# Homo sapiens C1orf174 UPF0688 protein C1orf174

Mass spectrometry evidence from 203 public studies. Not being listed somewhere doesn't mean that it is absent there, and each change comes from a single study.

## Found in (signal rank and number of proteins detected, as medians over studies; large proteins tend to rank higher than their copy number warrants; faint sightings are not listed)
BLM cells  rank 1900 of 7700 (1 study)
MEG-01 cells  rank 2000 of 7400 (1 study)
T-REx-293 cells  rank 2800 of 8900 (1 study)
neuroblastoma cells  rank 1900 of 3800 (1 study)
Flp-In T-REx 293 cells  rank 2900 of 8300 (1 study)
OVCAR-3 cells  rank 2800 of 7300 (1 study)
SK-MEL-147 cells  rank 2900 of 8000 (1 study)
CD4+ T cells  rank 2900 of 7700 (2 studies, 2300 to 3500)
OV231 cells  rank 2800 of 7200 (1 study)
T cells  rank 2100 of 4000 (1 study)
HEK293 Flp-In cells  rank 3200 of 8400 (1 study)
RKO cells  rank 3000 of 7300 (1 study)
A431 cells  rank 3200 of 7900 (1 study)
skeletal muscle  rank 2600 of 5100 (1 study)
HEK293 cells  rank 3200 of 7000 (9 studies, middle half 2700 to 4400)
MAST109 cells  rank 3500 of 8700 (1 study)
143B cells  rank 2600 of 4500 (1 study)
SEM cells  rank 3400 of 8100 (1 study)
SUM159PT cells  rank 3200 of 7200 (1 study)
A375R cells  rank 2900 of 5600 (1 study)
T-ALL cells  rank 3400 of 7500 (1 study)
Huh7 cells (Homo sapiens with Severe acute respiratory syndrome coronavirus 2)  rank 3100 of 5900 (2 studies, 1700 to 4400)
PEO1 cells  rank 3200 of 6300 (1 study)
neural progenitor cells  rank 3300 of 6700 (2 studies, 2600 to 4000)
cultured breast cell line  rank 3400 of 6900 (1 study)
451Lu cells  rank 2500 of 4000 (1 study)
NCI-H2030 cells  rank 3600 of 7900 (1 study)
LM2 cells  rank 3400 of 7100 (1 study)
KYSE-270 cells  rank 3700 of 8300 (1 study)
colon cancer cells  rank 3200 of 6100 (1 study)
lymphoblastoid cells  rank 2500 of 3600 (2 studies, 1800 to 3100)
embryoid bodies  rank 3500 of 7200 (1 study)
PANC-1 cells  rank 3600 of 7800 (3 studies, 3400 to 3700)
fibroblasts  rank 3600 of 7600 (1 study)
U937 cells  rank 2800 of 4400 (1 study)
NB1 cells  rank 3500 of 6700 (1 study)
A375 cells  rank 3700 of 7400 (4 studies, 1400 to 5100)
Mast97 cells  rank 4000 of 8700 (1 study)
T2 cells  rank 3000 of 4700 (1 study)
peripheral blood mononuclear cells  rank 3400 of 6300 (2 studies, 2800 to 4100)
B cells  rank 3000 of 4900 (2 studies, 1700 to 4400)
K562 cells  rank 3700 of 7100 (3 studies, 2700 to 5900)
skin fibroblasts  rank 3600 of 6500 (2 studies, 2800 to 4400)
HepG2 cells  rank 3800 of 7200 (4 studies, 3000 to 4600)
Kasumi-1 cells  rank 3000 of 4500 (1 study)
HPAC cells  rank 3500 of 6100 (1 study)
HAP1 cells  rank 4200 of 8600 (3 studies, 4100 to 4500)
OV81.2 cells  rank 3900 of 7200 (1 study)
OCI-AML3 cells  rank 3000 of 4300 (1 study)
HK-2 cells (Homo sapiens with Severe acute respiratory syndrome coronavirus 2)  rank 3000 of 4300 (1 study)
CD4+CCR6- T cells  rank 3200 of 5000 (1 study)
HEK293T cells  rank 3800 of 6600 (6 studies, 1400 to 6100)
NCI-H1975 cells  rank 4200 of 7900 (1 study)
SW1990 cells  rank 4000 of 7000 (1 study)
mesenchymal stem cells  rank 4100 of 7200 (2 studies, 4000 to 4200)
HCT116 cells  rank 4100 of 7000 (8 studies, middle half 3500 to 4700)
SW480 cells  rank 4300 of 7900 (3 studies, 3800 to 4600)
tonsil  rank 3500 of 5000 (1 study)
dermal fibroblasts  rank 3900 of 6200 (4 studies, 1900 to 5800)
SK-MEL-2 cells  rank 4000 of 6600 (1 study)
LPS141 cells  rank 4100 of 6600 (1 study)
KCNR cells  rank 4700 of 8700 (1 study)
Huh7 cells  rank 4500 of 7900 (6 studies, 4100 to 7000)
PSN1 cells  rank 4800 of 8900 (1 study)
U2OS cells  rank 4100 of 6600 (3 studies, 3200 to 4400)
MFM223 and MDA-MB-231 cells  rank 4200 of 6900 (1 study)
ovarian clear cell carcinoma cells  rank 4000 of 6100 (1 study)
D283 Med cells  rank 5000 of 9600 (1 study)
Jurkat cells  rank 4400 of 7500 (6 studies, 2900 to 5900)
HMC3 cells  rank 4600 of 8100 (2 studies, 3900 to 5300)
induced pluripotent stem cells  rank 4500 of 7800 (4 studies, 4200 to 4900)
MIA PaCa-2 cells  rank 4000 of 6100 (4 studies, 3100 to 4700)
naive T cells  rank 3800 of 5400 (1 study)
K029A cells  rank 4200 of 6600 (1 study)
SK-MEL-28 cells  rank 5400 of 11000 (1 study)
THP-1 cells  rank 4100 of 6200 (3 studies, 3600 to 4600)
AML cells  rank 4200 of 6600 (1 study)
foreskin fibroblasts  rank 4400 of 7200 (1 study)
peripheral blood leukemia cells  rank 3900 of 5800 (1 study)
choroid plexus organoids  rank 4100 of 6300 (1 study)
SW620 cells  rank 4400 of 7200 (2 studies, 4000 to 4800)
trophectoderm-like cells  rank 4900 of 8600 (1 study)
tumor  rank 4100 of 6200 (1 study)
dermal microvascular endothelial cells  rank 4200 of 6500 (1 study)
A549 cells  rank 4700 of 8000 (3 studies, 3500 to 5200)
Caco-2 cells  rank 4500 of 7400 (1 study)
KG-1a cells  rank 4100 of 6000 (1 study)
MDA-MB-231 cells  rank 5100 of 9300 (3 studies, 3700 to 6500)
DLD-1 cells  rank 5000 of 8900 (3 studies, 4600 to 6400)
MCF-7 cells  rank 4700 of 7800 (3 studies, 3800 to 5100)
SK-N-BE(2) cells  rank 4600 of 7600 (1 study)
cerebral organoids  rank 4600 of 7300 (2 studies, 4000 to 5300)
HT-1080 cells  rank 4400 of 6600 (2 studies, 3100 to 5700)
TIG-3 cells  rank 4400 of 6700 (1 study)
Calu-3 cells  rank 4700 of 7400 (1 study)
SU.86.86 cells  rank 4900 of 7900 (1 study)
LNCaP AI cells  rank 4500 of 6700 (1 study)
embryonic stem cells  rank 5000 of 8100 (4 studies, 3500 to 6600)
MD55A3 cells  rank 4800 of 7700 (1 study)
retinal pigment epithelium  rank 4700 of 7100 (1 study)
SNU-C5 cells  rank 5000 of 8000 (1 study)
SH-SY5Y cells  rank 5100 of 8400 (3 studies, 3200 to 5800)
Calu-3 cells (Homo sapiens with Severe acute respiratory syndrome coronavirus 2)  rank 4800 of 7400 (1 study)
KBM-7 cells  rank 4900 of 7500 (1 study)
CD34+ hematopoietic stem/progenitor cells  rank 4700 of 7000 (1 study)
induced neurons  rank 4900 of 7600 (1 study)
SNU-C5 cells (Homo sapiens with Escherichia coli)  rank 5400 of 9100 (1 study)
293T cells  rank 4900 of 7600 (1 study)
leukemic stem/progenitor cells  rank 5000 of 7800 (1 study)
1BR3-hTERT cells  rank 4900 of 7400 (1 study)
ARPE-19 cells  rank 5200 of 8300 (1 study)
QBI-293 cells  rank 4800 of 7000 (1 study)
293T cells (Homo sapiens with Severe acute respiratory syndrome coronavirus 2)  rank 5000 of 7600 (1 study)
head and neck squamous cell carcinoma tumor  rank 5600 of 9200 (1 study)
Caco-2 cells (Homo sapiens with Severe acute respiratory syndrome coronavirus 2)  rank 5000 of 7400 (1 study)
BT-549 cells  rank 4900 of 7000 (1 study)
HT-29 cells  rank 5100 of 7500 (3 studies, 3600 to 6700)
iPSC-derived cardiomyocytes  rank 6200 of 11000 (1 study)
ovarian tumor  rank 5100 of 7300 (1 study)
microglia  rank 5000 of 7200 (1 study)
MCF10A cells  rank 5400 of 8300 (2 studies, 4900 to 6000)
PC-3 cells  rank 5200 of 7500 (3 studies, 2900 to 5200)
RC-K8 cells  rank 5300 of 7800 (1 study)
mobilized peripheral blood CD34+ cells  rank 5500 of 8300 (1 study)
SW1463 cells  rank 5800 of 8600 (1 study)
LNCaP cells  rank 6200 of 8800 (1 study)
prostate cancer cells  rank 6600 of 9600 (1 study)
1321N1 cells  rank 7200 of 11000 (1 study)

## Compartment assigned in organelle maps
nucleus  U2OS cells, NCI-H1975 cells, NCI-H2009 cells, Flp-In 293 cells, HEK293 cells, SGBS preadipocytes
nucleosol  HCC827 cells, MCF7 cells, NCI-H322 cells

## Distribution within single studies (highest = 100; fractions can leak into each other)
haematopoietic and lymphoid cancer cell lines 100, bone cancer cell lines 85, prostate cancer cell lines 79, upper aerodigestive tract cancer cell lines 79, down to biliary tract cancer cell lines 22
CAL-51 cells 100, HCC1143 cells 62, MCF7 cells 59, SUM149PT cells 58, down to HCC38 cells 43
HT-29 cells 100, induced pluripotent stem cells 57, RKO cells 40
DND-41 cells 100, COG-LL-317 cells 84, CCRF-HSB-2 cells 82, TALL-104 cells 72, down to ALL-PO cells 37
KYSE-270 cells 100, SU.86.86 cells 39, TT cells 10, COR-L24 cells 3
HCT116 cells 100, U2OS cells 85, RPE1 cells 66, HEK293T cells 56
HuH-6 cells 100, Huh7 cells 43, PLC/PRF/5 cells 40, HLE cells 32, down to SNU-182 cells 11
BLM cells 100, SK-MEL-147 cells 52, A431 cells 47, LPS141 cells 43, down to K562 cells 11
Huh-6 cells 100, PH5CH-LTm cells 61, PH5CM-LTb1 cells 48, Huh7 cells 43, down to SNU-182 cells 11
fractions of neural stem cells: nucleus 100, whole 30, cytosol 10

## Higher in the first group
human neural stem cells differentiated in culture for 14 days vs human neural stem cells in culture; 14 days of differentiation (PBS) vs undifferentiated: quantified only in PBS (n=3)
embryoid bodies differentiated from human hi12 iPSCs vs human hi12 induced pluripotent stem cells; embryoid bodies vs iPSCs: 1.4-fold (n=3)
human HCT116 cells; indisulam (24 h) vs DMSO: 1.9-fold (n=6)
human Flp-In T-REx HEK293 cells inducibly expressing V5-FLAG-tagged GCase or empty vector; E326K GCase overexpression vs empty vector: 1.4-fold (n=2)
human HEK cells with inducible His-tagged SPG7; doxycycline-induced SPG7 E409Q vs uninduced (DMSO): 1.5-fold (n=5)
human HEK293T cells; chronic heat stress 39 °C for 1 day vs 37 °C, wild type: 2.3-fold (n=3)
human HEK293T cells; chronic heat stress 39 °C for 4 days vs 37 °C, wild type: 1.9-fold (n=3)
human iPSC-derived cells carrying doxycycline-inducible NGN2, cultured feeder-free; day 14 of neuronal induction vs undifferentiated iPSCs: 7.2-fold (n=3)
human induced pluripotent stem cells differentiated into keratinocytes in culture; passage 0 vs day 17 of differentiation: 1.9-fold (n=5)
immortalized human KM155C25 skeletal muscle satellite cells; differentiation day 1 (24 h) vs proliferating myoblasts (day -1): 1.4-fold (n=3)

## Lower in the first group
human 22Rv1 prostate cancer cells; PeS-9 (4 µM, 48 h) vs DMSO vehicle: 2-fold (n=3)
human 22Rv1 prostate cancer cells vs human RWPE-1 benign prostate epithelial cells; 22Rv1 prostate cancer cells vs benign RWPE-1 cells, both in MEM: 1.8-fold (n=3)
human A431 epidermoid carcinoma cells; gefitinib (48 h) vs untreated, both with BCL6 siRNA: 1.3-fold (n=3)
human A549 lung adenocarcinoma cells; bleomycin (60 ug/mL, 72 h) vs DMSO control: 2.2-fold (n=5)
primary B cells isolated from human peripheral blood and cultured; EBV infection (2 days) vs uninfected: 1.5-fold (n=3)
primary B cells isolated from human peripheral blood and cultured; EBV infection (4 days) vs uninfected: 2.1-fold (n=3)
primary B cells isolated from human peripheral blood and cultured; EBV infection (7 days) vs uninfected: 2.4-fold (n=3)
primary B cells isolated from human peripheral blood and cultured; EBV infection (14 days) vs uninfected: 2.3-fold (n=3)
primary B cells isolated from human peripheral blood and cultured; EBV infection (28 days) vs uninfected: 2.1-fold (n=3)
cultured human cells; FBL knockdown vs scrambled control, 96 h: 1.3-fold (n=3)
human HCC827 lung adenocarcinoma cells; gefitinib-resistant HCC827/GR vs parental HCC827: 2-fold (n=3)
human HEK293T cells; MLN4924 vs DMSO in complete medium: 1.7-fold (n=4)
human HEK293T cells; MG132 vs DMSO in cysteine-free medium: 1.5-fold (n=4)
CD34-positive hematopoietic stem cells from mobilized peripheral blood of healthy donors, expanded in vitro; 14 days on 2D polystyrene vs day 0: 1.6-fold (n=4)
CD34-positive hematopoietic stem cells from mobilized peripheral blood of healthy donors, expanded in vitro; 14 days on 3D PDMS scaffolds vs day 0: 1.8-fold (n=4)
human HT29 colorectal cancer cells; PHD2 and GSTP1 double knockout vs control: 1.5-fold (n=3)
proliferative early-passage human IMR90 lung fibroblasts; Inflachromene (5 days) vs untreated: 2.5-fold (n=3)
proliferative early-passage human IMR90 lung fibroblasts; serum starvation (0.01% FBS, 1 day) vs complete medium: 1.7-fold (n=3)
human Ff-I01 iPSCs differentiated into hepatocyte-like cells in 2D culture; day 11 of differentiation vs day 0 iPSCs: 2.2-fold (n=3)
human Ff-I01 iPSCs differentiated into hepatocyte-like cells in 2D culture; day 13 of differentiation vs day 0 iPSCs: 3.1-fold (n=3)
human Ff-I01 iPSCs differentiated into hepatocyte-like cells in 2D culture; day 21 of differentiation vs day 0 iPSCs: 3.1-fold (n=3)
human K029A melanoma cells; chronic BRAF-inhibitor resistant vs parental, both DMSO-treated: 1.3-fold (n=3)
immortalized human KM155C25 skeletal muscle satellite cells; differentiation day 4 (96 h) vs proliferating myoblasts (day -1): 1.3-fold (n=3)
human LNCaP prostate cancer cells vs human RWPE-1 benign prostate epithelial cells; LNCaP prostate cancer cells vs benign RWPE-1 cells, both in MEM: 3.4-fold (n=3)
human MCF7 breast cancer cells; long-term estrogen deprivation vs parental regular medium: 1.8-fold (n=3)
human MDA-MB-231 breast cancer cells; palbociclib (7 days) vs DMSO, in serum-containing medium: 1.7-fold (n=2)
human MDA-MB-231 breast cancer cells; palbociclib (7 days) vs DMSO, serum-free medium for the last 24 h: 1.7-fold (n=3)
human MDA-MB-231 breast cancer cells vs human MCF-10A breast epithelial cells; MDA-MB-231 triple-negative breast cancer cells vs non-tumorigenic MCF-10A cells: 3.1-fold (n=9)
human MDA-MB-231 triple-negative breast cancer cells; radioresistant vs parental (radiosensitive): 86-fold (n=3)
human PANC-1 pancreatic cancer cells; PRLX-93936 (500 nM, 10 h) vs DMSO: 1.5-fold (n=3)
pancreatic cells differentiated in vitro from human embryonic stem cell line HUES8; day 59 duct-like organoids vs day 13 pancreatic progenitors: 1.5-fold (n=3)
human PaTu-8902 pancreatic cancer cells; 500 nM brequinar (7 days) vs DMSO: 1.3-fold (n=3)
human PaTu-8902 pancreatic cancer cells; 5 uM brequinar (7 days) vs DMSO: 2.2-fold (n=3)
human PC3 cells; compound T (48 h) vs DMSO: 1.6-fold (n=3)
human ReNcell neural stem cells differentiated into neurons; day 8 vs day 0 of neuronal induction, 2D culture: 2.1-fold (n=2)
human ReNcell neural stem cells differentiated into neurons; day 18 vs day 0 of neuronal induction, 2D culture: 2.2-fold (n=2)
human ReNcell neural stem cells differentiated into neurons; day 18 vs day 0 of neuronal induction, 3D culture: 3.2-fold (n=2)
human SH-SY5Y neuroblastoma cells; differentiated vs undifferentiated, wild type: 1.9-fold (n=3)
human SH-SY5Y neuroblastoma cells; FT671 vs DMSO, undifferentiated: 3-fold (n=3)

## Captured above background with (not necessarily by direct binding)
tandem affinity purifications from human HEK Flp-In cells; INTS13 C-terminal deletion pull-down vs GFP control, normal growth: quantified only in INTS13 normal (n=4)
streptavidin-bead pull-downs from human HEK293T cell lysate; nucleosome pull-down vs empty beads: quantified only in nucleosome (n=3)
streptavidin-bead pull-downs from human HEK293T cell lysate; chromatosome (unmodified H1.2) pull-down vs empty beads: quantified only in chromatosome unmodified (n=3)
Af1521 macrodomain pull-downs from human HEK293T cells expressing YFP-PARP14 vs empty control-bead pull-downs from human HEK293T cells expressing YFP-PARP14; Af1521 beads vs empty beads, with wild-type PARP14 expressed: quantified only in WT Af1521 (n=5, technical repeats)

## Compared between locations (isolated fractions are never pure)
Homo sapiens CD4+ T cells; nucleus vs cytosol, resting cells: 6-fold higher (n=3)
Homo sapiens; HT-29 cells vs iPSCs: 1.6-fold higher (n=3)
human neural stem cells; nucleus vs whole cell input: 3.3-fold higher (n=4)
human neural stem cells; nucleus vs cytosol: 9.4-fold higher (n=4)

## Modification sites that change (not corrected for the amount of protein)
S148 phosphorylation (Q8IYL3): human RPE-1 retinal pigment epithelial cells; DYRK1A(WT)-SFB overexpression vs parental: 2-fold lower (n=4)
S148 phosphorylation (Q8IYL3): human SW837 colorectal cancer cells; MRTX1257 (72 h) vs DMSO: 1.3-fold lower (n=4)
S189 phosphorylation (Q8IYL3): human BT-474 cells; 10% serum (10 min) vs untreated: 2.2-fold higher (n=4)
S189 phosphorylation (Q8IYL3): human U2OS osteosarcoma cells; ionizing irradiation vs untreated, urea lysis: 2.2-fold lower (n=3)
S217 phosphorylation (Q8IYL3): human DLD-1 cells; 10% serum (10 min) vs untreated: 1.9-fold lower (n=4)
S217 phosphorylation (Q8IYL3): human MIA PaCa-2 cells; 10% serum (10 min) vs untreated: 33-fold higher (n=4)
S28 phosphorylation (Q8IYL3): human BT-474 cells; 10% serum (10 min) vs untreated: 3.6-fold higher (n=4)
S28 phosphorylation (Q8IYL3): human cardiac myocytes (HCM) in culture; 10% serum (10 min) vs untreated: 20-fold higher (n=4)
S28 phosphorylation (Q8IYL3): human ML-1 cells; 10% serum (10 min) vs untreated: 9.2-fold higher (n=4)
S28 phosphorylation (Q8IYL3): human retinal pigment epithelial cells; okadaic acid vs untreated: 1.3-fold higher (n=3)